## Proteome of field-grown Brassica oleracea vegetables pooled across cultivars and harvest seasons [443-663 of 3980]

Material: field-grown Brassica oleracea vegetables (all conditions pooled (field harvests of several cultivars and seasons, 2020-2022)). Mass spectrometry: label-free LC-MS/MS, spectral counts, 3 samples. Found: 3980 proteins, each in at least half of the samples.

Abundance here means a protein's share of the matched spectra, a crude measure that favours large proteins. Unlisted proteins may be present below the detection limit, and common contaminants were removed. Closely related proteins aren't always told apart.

rank,gene or accession,protein,amount (%),seen in
443,XP_013587668.1,pyrophosphate--fructose 6-phosphate 1-phosphotransferase subunit alpha 1,0.053,3/3
444,XP_013586824.1,actin-2,0.053,3/3
445,XP_013625052.1,"D-3-phosphoglycerate dehydrogenase 1, chloroplastic-like",0.053,3/3
446,XP_013607295.1,serine carboxypeptidase-like 29,0.053,3/3
447,XP_013604660.1,"alpha-glucan water dikinase 1, chloroplastic",0.053,3/3
448,XP_013605209.1,uncharacterized protein LOC106312292,0.053,2/3
449,XP_013625269.1,proteasome subunit beta type-6,0.053,3/3
450,XP_013637656.1,guanosine nucleotide diphosphate dissociation inhibitor 2,0.053,3/3
451,XP_013630072.1,cytochrome P450 89A9,0.052,3/3
452,Bo7g104210.1,Uncharacterized protein,0.052,2/3
453,XP_013631265.1,"fumarate hydratase 1, mitochondrial-like",0.052,3/3
454,XP_013633668.1,glycolipid transfer protein 1,0.052,3/3
455,XP_013591735.1,probable beta-D-xylosidase 7,0.052,3/3
456,XP_013623135.1,outer membrane lipoprotein Blc-like,0.052,3/3
457,XP_013605243.1,cytochrome P450 71B6,0.052,3/3
458,XP_013622337.1,"chaperonin CPN60-like 2, mitochondrial",0.052,3/3
459,XP_013586857.1,T-complex protein 1 subunit alpha-like,0.052,3/3
460,XP_013635861.1,beta-galactosidase 8,0.052,3/3
461,XP_013630814.1,"ATP synthase subunit delta, chloroplastic-like",0.052,3/3
462,Bo8g040610.1,Beta-amylase,0.052,2/3
463,XP_013627998.1,brefeldin A-inhibited guanine nucleotide-exchange protein 5,0.052,3/3
464,XP_013628580.1,"pyruvate kinase, cytosolic isozyme-like",0.052,3/3
465,XP_013601275.1,aconitate hydratase 1,0.051,3/3
466,Bo3g093790.1,,0.051,2/3
467,XP_013615709.1,AB hydrolase superfamily protein YfhM-like,0.051,3/3
468,XP_013622385.1,glutathione S-transferase F10,0.051,3/3
469,XP_013636508.1,glutathione S-transferase F9,0.051,3/3
470,XP_013598910.1,26S proteasome non-ATPase regulatory subunit 14 homolog,0.051,3/3
471,XP_013618405.1,phosphoinositide phospholipase C 2,0.051,3/3
472,Bo1g151540.1,,0.051,2/3
473,XP_013605616.1,importin subunit alpha-2,0.051,3/3
474,XP_013595437.1,ras-related protein RABB1c-like,0.051,3/3
475,Bo8g007250.1,,0.051,2/3
476,XP_013592799.1,pyrophosphate--fructose 6-phosphate 1-phosphotransferase subunit alpha 2,0.051,3/3
477,Bo9g166780.1,Uncharacterized protein,0.05,2/3
478,XP_013615245.1,RNA-dependent RNA polymerase 1,0.05,3/3
479,XP_013606063.1,26S protease regulatory subunit 8 homolog A,0.05,3/3
480,Bo9g163560.1,Uncharacterized protein,0.05,2/3
481,XP_013622082.1,3-isopropylmalate dehydratase small subunit 3,0.05,3/3
482,XP_013636405.1,remorin,0.05,3/3
483,XP_013602047.1,60S ribosomal protein L6-1,0.05,3/3
484,XP_013631731.1,peptidyl-prolyl cis-trans isomerase CYP19-4,0.05,3/3
485,XP_013583748.1,"peroxiredoxin-2F, mitochondrial",0.05,3/3
486,XP_013583673.1,probable calcium-binding protein CML13,0.05,3/3
487,XP_013605398.1,"pyruvate dehydrogenase E1 component subunit alpha-1, mitochondrial",0.049,3/3
488,Bo2g166530.1,annexin 2,0.049,2/3
489,XP_013612554.1,"glutamate-1-semialdehyde 2,1-aminomutase, chloroplastic-like",0.049,3/3
490,XP_013636181.1,"uncharacterized protein At2g37660, chloroplastic",0.049,3/3
491,XP_013621326.1,monocopper oxidase-like protein SKU5,0.049,3/3
492,XP_013596560.1,ankyrin repeat domain-containing protein 2,0.049,3/3
493,XP_013603953.1,60S ribosomal protein L13-2-like,0.049,3/3
494,Bo7g089500.1,,0.049,2/3
495,XP_013636818.1,polyadenylate-binding protein 4,0.049,3/3
496,XP_013621301.1,patellin-3,0.049,3/3
497,Bo1g037210.1,AMP-dependent synthetase and ligase family protein,0.049,2/3
498,XP_013591740.1,26S protease regulatory subunit 7 homolog A,0.049,2/3
499,XP_013621806.1,T-complex protein 1 subunit theta-like,0.048,3/3
500,XP_013588043.1,"bifunctional D-cysteine desulfhydrase/1-aminocyclopropane-1-carboxylate deaminase, mitochondrial",0.048,3/3
501,XP_013629882.1,vacuolar-sorting receptor 3,0.048,3/3
502,XP_013599787.1,"gamma carbonic anhydrase 2, mitochondrial",0.048,3/3
503,XP_013606505.1,"CBS domain-containing protein CBSX3, mitochondrial-like",0.048,2/3
504,XP_013620875.1,14-3-3-like protein GF14 omega,0.048,3/3
505,XP_013604689.1,nodal modulator 1-like,0.048,3/3
506,XP_013612807.1,"methylmalonate-semialdehyde dehydrogenase [acylating], mitochondrial",0.048,3/3
507,XP_013612831.1,coatomer subunit delta,0.048,3/3
508,XP_013609401.1,probable protein Pop3,0.048,3/3
509,XP_013606049.1,adenosine kinase 2-like,0.048,3/3
510,XP_013592836.1,glutathione S-transferase U19,0.048,3/3
511,XP_013637247.1,protein ASPARTIC PROTEASE IN GUARD CELL 2-like,0.048,3/3
512,XP_013606965.1,mitochondrial outer membrane protein porin 3-like,0.048,3/3
513,XP_013636011.1,beta-galactosidase isoform X1,0.048,3/3
514,XP_013620973.1,suppressor protein STM1-like,0.048,3/3
515,XP_013599521.1,eukaryotic translation initiation factor 2 subunit gamma,0.048,3/3
516,XP_013623041.1,RPM1-interacting protein 4-like,0.048,3/3
517,XP_013623048.1,40S ribosomal protein S15a,0.048,3/3
518,XP_013628626.1,"ferritin-1, chloroplastic",0.047,3/3
519,XP_013606315.1,stem-specific protein TSJT1,0.047,3/3
520,XP_013606052.1,proteasome subunit alpha type-1-A,0.047,3/3
521,XP_013598567.1,26S proteasome non-ATPase regulatory subunit 2 homolog B,0.047,3/3
522,XP_013638127.1,non-classical arabinogalactan protein 31,0.047,3/3
523,XP_013637702.1,"aldehyde dehydrogenase family 2 member B7, mitochondrial",0.047,3/3
524,XP_013619471.1,uncharacterized protein LOC106325968,0.047,3/3
525,XP_013613723.1,UDP-glucose 6-dehydrogenase 4-like,0.047,3/3
526,XP_013629169.1,beta-galactosidase 10,0.046,3/3
527,XP_013609326.1,probable chalcone--flavonone isomerase 3,0.046,3/3
528,XP_013608929.1,40S ribosomal protein S20-1-like,0.046,3/3
529,XP_013633554.1,lysine--tRNA ligase,0.046,3/3
530,XP_013622745.1,40S ribosomal protein S16-3-like,0.046,3/3
531,XP_013605140.1,oxalate--CoA ligase,0.046,3/3
532,Bo8g090530.1,Eukaryotic translation initiation factor 3 subunit C,0.046,2/3
533,XP_013618080.1,"20 kDa chaperonin, chloroplastic",0.046,3/3
534,XP_013585328.1,"trifunctional UDP-glucose 4,6-dehydratase/UDP-4-keto-6-deoxy-D-glucose 3,5-epimerase/UDP-4-keto-L-rhamnose-reductase RHM1-like",0.046,3/3
535,XP_013598007.1,"heat shock 70 kDa protein 6, chloroplastic-like",0.046,2/3
536,XP_013636864.1,cytochrome P450 83A1,0.046,3/3
537,XP_013612152.1,subtilisin-like protease SBT1.7,0.046,3/3
538,XP_013630943.1,"cysteine synthase, mitochondrial",0.045,3/3
539,XP_013615128.1,proteasome subunit alpha type-4-A,0.045,3/3
540,XP_013604509.1,"glyceraldehyde-3-phosphate dehydrogenase GAPB, chloroplastic",0.045,3/3
541,XP_013587019.1,"glyceraldehyde-3-phosphate dehydrogenase GAPA2, chloroplastic",0.045,3/3
542,XP_013632122.1,non-specific lipid-transfer protein B,0.045,2/3
543,XP_013621977.1,"cytochrome c oxidase subunit 5b-1, mitochondrial isoform X1",0.045,2/3
544,Bo4g161240.1,,0.045,2/3
545,XP_013613085.1,36.4 kDa proline-rich protein,0.045,3/3
546,XP_013630283.1,GTP-binding nuclear protein Ran-2,0.045,2/3
547,XP_013599181.1,"glucose-1-phosphate adenylyltransferase small subunit, chloroplastic",0.045,3/3
548,XP_013636230.1,auxin-induced in root cultures protein 12-like,0.045,3/3
549,XP_013584016.1,cysteine proteinase inhibitor 6-like,0.045,3/3
550,XP_013632102.1,probable steroid-binding protein 3,0.045,3/3
551,XP_013609036.1,dihydroflavonol-4-reductase,0.045,3/3
552,XP_013591741.1,"ruBisCO large subunit-binding protein subunit beta, chloroplastic",0.045,2/3
553,XP_013587676.1,galactokinase,0.044,3/3
554,XP_013625224.1,elongation factor 1-delta 1,0.044,3/3
555,XP_013608642.1,importin subunit beta-1,0.044,3/3
556,XP_013592757.1,probable mitochondrial-processing peptidase subunit alpha-1,0.044,2/3
557,XP_013591687.1,protein transport protein SEC31 homolog B-like isoform X1,0.044,3/3
558,XP_013613285.1,vesicle-fusing ATPase,0.044,3/3
559,XP_013606248.1,cathepsin B,0.044,3/3
560,XP_013610376.1,isocitrate dehydrogenase,0.044,3/3
561,XP_013595317.1,UMP-CMP kinase 3 isoform X2,0.044,3/3
562,XP_013608651.1,eukaryotic translation initiation factor 3 subunit A-like,0.044,3/3
563,XP_013586017.1,dynamin-2A,0.044,3/3
564,XP_013601039.1,peroxidase 42,0.044,3/3
565,XP_013621819.1,S-formylglutathione hydrolase,0.043,3/3
566,XP_013605370.1,nucleolin 1-like isoform X1,0.043,3/3
567,XP_013604888.1,"allene oxide cyclase 4, chloroplastic",0.043,3/3
568,XP_013611300.1,40S ribosomal protein S23-2,0.043,3/3
569,XP_013589808.1,"dihydrolipoyllysine-residue acetyltransferase component 5 of pyruvate dehydrogenase complex, chloroplastic isoform X1",0.043,3/3
570,XP_013592207.1,epidermis-specific secreted glycoprotein EP1-like,0.043,3/3
571,XP_013629478.1,villin-2-like,0.043,3/3
572,XP_013591419.1,5-oxoprolinase,0.043,3/3
573,XP_013600186.1,NADP-dependent D-sorbitol-6-phosphate dehydrogenase-like,0.043,3/3
574,XP_013629139.1,S-adenosylmethionine synthase 2,0.043,3/3
575,XP_013616026.1,26S proteasome non-ATPase regulatory subunit 12 homolog A-like,0.043,3/3
576,XP_013608667.1,V-type proton ATPase subunit E1-like,0.043,3/3
577,XP_013612854.1,"glucose-6-phosphate isomerase, cytosolic",0.043,3/3
578,XP_013604277.1,protein argonaute 1,0.043,3/3
579,XP_013620216.1,MLP-like protein 43,0.043,3/3
580,XP_013586840.1,66 kDa stress protein isoform X1,0.043,3/3
581,XP_013622550.1,uncharacterized protein LOC106328618,0.042,3/3
582,XP_013628761.1,coatomer subunit gamma-like,0.042,3/3
583,XP_013631988.1,histone H2B.3-like,0.042,3/3
584,XP_013611174.1,probable nucleolar protein 5-1,0.042,3/3
585,XP_013611740.1,leukotriene A-4 hydrolase homolog,0.042,3/3
586,Bo2g052650.1,,0.042,2/3
587,XP_013596664.1,peroxisomal fatty acid beta-oxidation multifunctional protein AIM1,0.042,3/3
588,XP_013623213.1,non-specific lipid-transfer protein 3-like,0.042,3/3
589,XP_013617155.1,60S ribosomal protein L18-2-like,0.042,3/3
590,XP_013597697.1,cyclase-associated protein 1,0.041,3/3
591,XP_013632151.1,glutaredoxin-C2,0.041,3/3
592,XP_013583656.1,universal stress protein A-like protein,0.041,3/3
593,XP_013615655.1,non-specific lipid-transfer protein A,0.041,3/3
594,XP_013615200.1,"outer envelope pore protein 16-1, chloroplastic",0.041,3/3
595,XP_013628422.1,alpha-mannosidase,0.041,3/3
596,XP_013606021.1,protein BTR1 isoform X1,0.041,3/3
597,Bo2g141730.1,Eukaryotic translation initiation factor 3 subunit I,0.041,2/3
598,XP_013605466.1,serine hydroxymethyltransferase 4,0.041,3/3
599,XP_013600587.1,cysteine proteinase inhibitor 4-like,0.041,3/3
600,XP_013592876.1,"photosystem II 22 kDa protein, chloroplastic",0.041,3/3
601,XP_013597303.1,alpha-mannosidase,0.041,3/3
602,XP_013611413.1,sucrose-phosphate synthase 1,0.041,3/3
603,XP_013593947.1,60S ribosomal protein L26-1-like,0.041,3/3
604,Bo2g041280.1,,0.04,2/3
605,XP_013620487.1,methionine S-methyltransferase,0.04,3/3
606,XP_013629365.1,SEC1 family transport protein SLY1,0.04,3/3
607,Bo00673s190.1,,0.04,2/3
608,XP_013629317.1,V-type proton ATPase subunit a3,0.04,3/3
609,XP_013591807.1,coatomer subunit beta'-2 isoform X1,0.04,3/3
610,XP_013630288.1,DEAD-box ATP-dependent RNA helicase 56,0.04,3/3
611,XP_013591850.1,"probable fructokinase-6, chloroplastic",0.04,3/3
612,Bo3g184290.1,Proteasome subunit alpha type,0.04,2/3
613,XP_013606164.1,"L-ascorbate peroxidase S, chloroplastic/mitochondrial",0.04,3/3
614,Bo1g010790.1,Protein kinase superfamily protein,0.04,2/3
615,XP_013636480.1,S-adenosylmethionine synthase 3,0.04,3/3
616,XP_013625406.1,V-type proton ATPase subunit G1-like,0.04,2/3
617,XP_013628998.1,"histidine--tRNA ligase, cytoplasmic-like",0.04,3/3
618,XP_013621367.1,plastidial pyruvate kinase 2,0.04,3/3
619,XP_013602369.1,universal stress protein A-like protein,0.04,3/3
620,XP_013638847.1,superoxide dismutase,0.04,3/3
621,XP_013597531.1,acetylornithine deacetylase,0.039,3/3
622,XP_013622970.1,GEM-like protein 1,0.039,3/3
623,Bo1g053330.1,Ribosomal protein L15,0.039,2/3
624,XP_013609982.1,glutathione S-transferase F12-like,0.039,3/3
625,XP_013625582.1,60S ribosomal protein L22-2-like,0.039,2/3
626,Bo6g039710.1,,0.039,2/3
627,XP_013628440.1,adenylate kinase 3,0.039,3/3
628,Bo1g103550.1,Pyruvate kinase,0.039,2/3
629,XP_013597587.1,peptidyl-prolyl cis-trans isomerase CYP18-3-like,0.039,3/3
630,XP_013612536.1,oxysterol-binding protein-related protein 3C,0.039,3/3
631,XP_013587030.1,"alanine aminotransferase 1, mitochondrial-like",0.039,3/3
632,XP_013628722.1,pectin acetylesterase 7-like,0.039,3/3
633,XP_013599197.1,dolichyl-diphosphooligosaccharide--protein glycosyltransferase subunit 2-like,0.039,3/3
634,XP_013600805.1,glutathione S-transferase U26,0.039,3/3
635,XP_013612314.1,65-kDa microtubule-associated protein 1,0.039,3/3
636,XP_013592571.1,2-dehydro-3-deoxyphosphooctonate aldolase 1,0.039,3/3
637,XP_013598343.1,dolichyl-diphosphooligosaccharide--protein glycosyltransferase subunit 2,0.039,3/3
638,XP_013614297.1,early nodulin-93,0.039,3/3
639,XP_013589669.1,21 kDa seed protein-like,0.039,3/3
640,XP_013604449.1,probable elongation factor 1-gamma 1,0.038,3/3
641,XP_013601469.1,phosphoenolpyruvate carboxykinase,0.038,3/3
642,XP_013618183.1,L-ascorbate oxidase homolog,0.038,3/3
643,XP_013592576.1,"glucose-6-phosphate 1-dehydrogenase, cytoplasmic isoform 2",0.038,3/3
644,XP_013583878.1,peroxidase 2-like,0.038,3/3
645,XP_013636559.1,protein argonaute 5,0.038,3/3
646,XP_013608582.1,protein QUIRKY-like,0.038,3/3
647,Bo6g123890.1,aldehyde dehydrogenase 5F1,0.038,2/3
648,XP_013636714.1,AIG2-like protein,0.038,3/3
649,XP_013638069.1,bifunctional protein FolD 2,0.038,3/3
650,XP_013636410.1,urease accessory protein G,0.038,3/3
651,XP_013585120.1,peroxisomal (S)-2-hydroxy-acid oxidase GLO3-like,0.038,3/3
652,XP_013584593.1,"6-phosphogluconate dehydrogenase, decarboxylating 3-like",0.038,2/3
653,XP_013605833.1,UDP-D-apiose/UDP-D-xylose synthase 2-like,0.038,2/3
654,XP_013587325.1,eukaryotic peptide chain release factor GTP-binding subunit ERF3A-like,0.038,3/3
655,XP_013599373.1,dolichyl-diphosphooligosaccharide--protein glycosyltransferase subunit 1B,0.038,3/3
656,XP_013591657.1,"betaine aldehyde dehydrogenase 1, chloroplastic",0.038,3/3
657,XP_013603674.1,peroxidase 34-like isoform X1,0.038,3/3
658,Bo5g043850.1,Uncharacterized protein,0.037,2/3
659,XP_013586728.1,prefoldin subunit 6-like,0.037,3/3
660,XP_013638046.1,pyrophosphate--fructose 6-phosphate 1-phosphotransferase subunit beta 1,0.037,3/3
661,XP_013625182.1,"omega-amidase,chloroplastic",0.037,3/3
662,XP_013609021.1,uncharacterized protein At5g22580,0.037,3/3
663,Bo5g025240.1,ketose-bisphosphate aldolase class-II family protein,0.037,2/3